## TET4 (Tetraspanin-4) in Arabidopsis thaliana

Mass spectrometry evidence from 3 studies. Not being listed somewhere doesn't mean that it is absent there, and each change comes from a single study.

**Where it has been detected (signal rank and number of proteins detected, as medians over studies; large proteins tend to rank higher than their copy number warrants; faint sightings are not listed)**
  seed; rank 980 of 7800 (1 study)
  dry seed; rank 1600 of 2800 (1 study)

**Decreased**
  seeds of Arabidopsis thaliana accession Cvi-0 | imbibed (48 h) vs after-ripened seeds, monosomal fraction | quantified only in Cvi AR mono (n=3)